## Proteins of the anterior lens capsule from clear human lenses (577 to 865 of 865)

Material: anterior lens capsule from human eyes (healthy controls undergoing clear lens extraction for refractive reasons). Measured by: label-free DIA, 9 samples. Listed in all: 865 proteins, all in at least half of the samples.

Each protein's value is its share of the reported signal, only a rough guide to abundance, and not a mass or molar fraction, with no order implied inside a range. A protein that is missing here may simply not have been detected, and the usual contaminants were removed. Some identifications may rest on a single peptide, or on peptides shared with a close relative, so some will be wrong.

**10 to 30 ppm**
  ADAMTSL4
  AIFM1
  AMIGO2
  AP2M1
  AP2S1
  APCDD1
  ARF3/ARF1
  ARL8B
  ARVCF
  ASAH1
  ASS1
  B3GALT4
  B3GNT4
  B4GALT4
  BMPER
  C1QB
  CDH2
  CGNL1
  COA3
  COL2A1
  CPNE3
  CRY2
  CYP27A1
  DDX3X
  DECR1
  DERL1
  DHX9
  DPP7
  ECH1
  EFEMP1
  EIF4A3
  EMILIN3
  ENPP2
  ERAP1
  ERLIN1
  ERO1A
  ERP29
  ESYT1
  FGF2
  FH
  FKBP8
  FLOT1
  FUCA2
  FUS
  GALNT10
  GLDC
  GLG1
  GLT8D2
  GPC6
  HADH
  HAPLN4
  HNRNPA1
  HNRNPF
  HNRNPK
  HNRNPL
  HNRNPM
  HNRNPR
  HRG
  HSD17B4
  HSP90AA1
  HSPB1
  HYOU1
  IARS2
  IGFBP7
  IGHG2
  IGHV3-74
  LAMA4
  LAMP1
  LGI2
  LMNB1
  LOXL1
  LRP1
  LRPPRC
  MAN1C1
  MAOB
  MAPK3
  MDK
  MFAP5
  MYH10
  MYL12B/MYL12A
  NCEH1
  NCL
  NDUFA2
  NDUFS5
  NME2
  NNT
  NTN3
  OGDH
  OLFM3
  PDIA4
  PEBP1
  PERP
  PFKM
  PGRMC2
  PLOD2
  PNPLA6
  PPIA
  PURA
  PXDN
  RAB21
  RAB4B
  RAP2B
  RARRES2
  RPL24
  RPL26
  RPL27
  RPL35A
  RPL36
  RPN2
  RPS10
  RPS17
  S100A13
  SAMM50
  SCUBE1
  SELENBP1
  SERPINH1
  SHMT2
  SLC1A4
  SLC25A12
  SLC25A24
  SLPI
  SNRNP70
  SOD3
  SPTAN1
  SRSF9
  SSR3
  ST6GALNAC6
  ST8SIA1
  STEAP3
  STOM
  STT3A
  STT3B
  SUCLA2
  SYPL1
  TGFB2
  TIMP1
  TM7SF2
  TMEM33
  TMPO
  TMX1
  TOMM70
  TOR1AIP1
  TRA2B
  TRIQK
  TXNDC5
  UGGT1
  UGGT2
  UQCR10
  UQCRC1
  VAMP2/VAMP3
  VAPA
  VCP
  WNT11
  ZMPSTE24

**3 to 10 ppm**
  ABHD14A
  ACP5
  ADAMTS10
  ALDH7A1
  ALG11
  AP2A1
  AP2A2
  APOM
  ARF4
  ARG1
  ARSG
  ATP2B1
  ATP6V0A1
  BDH1
  BDH2
  CAPN1
  CAPN2
  CAPZB
  CAT
  CCDC80
  CCL20
  CHPF
  CHST15
  CNP
  COTL1
  CRLF1
  CRTAP
  CYB5D2
  DCXR
  DDX39B
  DHRS7
  DRG2
  DUT
  EBI3
  EDIL3
  EEF1G
  EGFL7
  ETFB
  FAM169A
  FAU
  FJX1
  FLNA
  FTL
  GLB1
  GNA11
  GPI
  GSDMA
  GSTP1
  HHIPL2/HHIPL1
  HLA-H
  HRAS/NRAS
  HS3ST6
  HTRA3
  IDH2
  IDH3B
  IGFALS
  INHBC
  ISYNA1
  LIPG
  LIPI
  LRRC24
  LRRC59
  MANBA
  MFNG/HSD11B2
  MIF
  MMP24
  MSN
  MST1
  MTARC2
  MYO1C
  NAGA
  NCSTN
  NIPSNAP2
  OCIAD1
  OPA1
  P3H2
  PABPC1
  PALS2
  PCMT1
  PFKP
  PGD
  PHGDH
  PIGT
  PKDCC
  PLBD2
  PLCD3
  PRAF2
  PRDX6
  PRPS1
  QDPR
  RAB18
  RALY
  RBM8A
  RHOC
  RPL36AL
  RPL38
  SCPEP1
  SERPINA5
  SLC12A4
  SLC15A2
  SLC25A29
  SMPD1
  SPTBN1
  SRSF10
  SUCLG2
  TMEM70
  TNFRSF6B
  VCL
  WIF1
  WWP2/ITCH/WWP1
  YWHAE
  YWHAG

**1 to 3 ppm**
  ACOX1
  AHCYL1
  AKR1C3/AKR1C2/AKR1C1
  ANGPTL4
  ATP6V1A
  B3GAT1
  B3GLCT
  B3GNT9
  CA14
  HEXA
  IGKV3-7/IGKV3D-7/IGKV3-15
  IL34
  MDH1
  MMP2
  NEU1
  PLD3
  SNTB2
  SURF1
  TNFSF12
  TNPO1
  TRIL
  UXS1

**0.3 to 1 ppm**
  GHDC